**non-specific serine/threonine protein kinase (OsJ_31562) in Oryza sativa**

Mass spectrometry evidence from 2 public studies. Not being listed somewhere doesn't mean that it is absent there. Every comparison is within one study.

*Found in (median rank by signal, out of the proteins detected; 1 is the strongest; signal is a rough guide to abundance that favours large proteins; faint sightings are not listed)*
- leaf | #3100 of 7700 (2 studies, 2100 to 4100)
- seed | #3400 of 6000 (1 study)

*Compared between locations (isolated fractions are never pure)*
- Oryza sativa; seed vs leaf: 2.1× lower (n=3)